Rattus norvegicus Arln (Sarcoplasmic/endoplasmic reticulum calcium ATPase regulator ARLN)

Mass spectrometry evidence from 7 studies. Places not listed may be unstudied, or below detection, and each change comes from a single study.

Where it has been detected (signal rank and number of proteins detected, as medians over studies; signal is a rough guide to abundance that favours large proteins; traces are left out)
- spinal cord [#2500 of 4900 (3 studies, 960 to 3400)]
- heart [#3100 of 5300 (2 studies, 2800 to 3500)]
- bone marrow mesenchymal stromal cells [#4300 of 7300 (1 study)]

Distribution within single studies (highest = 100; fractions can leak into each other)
- angiotumoroids 100, microvascular fragment spheroids 78, tumor cell spheroids 47

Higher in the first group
- angiotumoroid (tumor cells plus microvascular fragments) vs tumor cell spheroid — angiotumoroids of primary rat breast tumor cells co-cultured with adipose-derived microvascular fragments in low-attachment culture vs spheroids of primary rat breast tumor cells grown in low-attachment culture — 2.1x (n=4)